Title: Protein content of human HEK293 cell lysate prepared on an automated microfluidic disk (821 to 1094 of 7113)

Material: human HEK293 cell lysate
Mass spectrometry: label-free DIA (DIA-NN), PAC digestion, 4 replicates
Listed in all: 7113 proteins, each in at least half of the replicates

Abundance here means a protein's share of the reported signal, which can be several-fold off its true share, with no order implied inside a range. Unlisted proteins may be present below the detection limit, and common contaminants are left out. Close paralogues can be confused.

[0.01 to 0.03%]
ACAA2
ACIN1
ACOT7
ACP1
ACTN1
ACTR2
ADAR
ADH5
ADSL
ADSS2
AFG3L2
AK1
ALDH5A1
ALDH9A1
ALDOC
AMOT
ANXA11
ANXA6
ANXA7
APEH
ARHGEF1
ARHGEF12
ARPC4
ASF1B
ATP5MJ
ATP6V1B2
ATRX
ATXN2L
BAX
BOP1
BRAT1
CAP1
CAPRIN1
CARHSP1
CCAR1
CCAR2
CCDC86
CDC42
CDH2
CDK2
CDV3
CEPT1
CFDP1
CFL2
CHCHD2
CHD4
CIRBP
CKS1B
CMPK1
CNDP2
COA6
COPG1
COPS8
COPZ1
CORO1C
COX6B1
COX7A2
CPSF7
CRKL
CSDE1
CWC15
CYRIB
DAXX
DCTN1
DDAH1
DDI2
DDX10
DDX18
DDX23
DFFA
DHFR
DIS3
DKC1
DNAJA1
DNAJB1
DNMT1
DNPH1
DOHH
DRAP1
DRG1
DYNC1I2
DYNLL1
DYNLRB1
EBP
ECH1
ECHS1
ECI1
EDC4
EIF2S1
EIF3L
EIF5B
ENY2
ETFA
FAM162A
FARSA
FARSB
FLNB
FLYWCH2
FUBP3
FYCO1
G6PD
GALK1
GLUL
GNAI3
GOLGB1
GRPEL1
GRSF1
GSTK1
GTPBP4
HADH
HARS1
HDGFL2
HDLBP
HEBP1
HMBS
HNRNPH3
HNRNPUL1
HSDL2
HSPA4L
HUWE1
IGF2BP3
IGF2R
IPO5
IQGAP1
IRF3
ISOC1
KIF22
LARP7
LARS1
LETM1
LIN7C
LMAN1
LSM7
MACROH2A2
MAD2L1
MAPK9
MAT2B
MDC1
MPHOSPH10
MPI
MPP1
MPST
MRPL11
MRPS9
MSH6
MTHFD2
MYCBP
MYG1
MYL4
NAA50
NAMPT
NANS
NARS1
NAT10
NCAPH
NDUFAF2
NDUFB10
NDUFC2
NDUFS7
NFYC
NMT1
NOP2
NQO2
NSF
NUP50
OTUB1
PABPN1
PAFAH1B3
PCK2
PDCD11
PDHA1
PFDN6
PGM1
PGRMC2
PHF6
PIN1
PLEC
POLR1A
POLR2F
PPIL1
PQBP1
PRKAR2A
PRPF4
PSMB1
PSMB2
PSMC2
PSMC5
PSMD1
PSMD13
PSMD14
PSMD2
PSMD3
PSME2
PSPH
PYCR1
QARS1
QKI
RAB10
RAB1B
RAB7A
RAC3
RBCK1
RBM25
RBM26
RBX1
RDX
RFX1
RIDA
RNGTT
RNH1
RPA1
RPRD1B
RPS6KB1
RRM1
RRP12
RRP1B
RRS1
RTRAF
S100A11
SAFB2
SART1
SEC62
SEPTIN2
SERPINB6
SGTA
SH3GL1
SLC16A1
SLC25A1
SLIRP
SMARCA1
SMARCB1
SMARCC1
SMC2
SNRPB2
SNRPE
SNX2
SNX3
SOD2
SON
SORBS3
SPCS2
SPTAN1
SPTBN1
SSR1
SSR3
STT3B
SUPT5H
TCEA1
TCERG1
TCF20
TERF2IP
TFG
TFRC
TIMM9
TMSB4X
TOP2A
TPD52L2
TRIM26
TSFM
TTLL12
TUBGCP2
TXNDC17
U2AF1
UBTF
UBXN1
UGDH
UQCRC2
UQCRFS1
VPS35
VTA1
WDR12
ZNF326
ZWINT
ZYX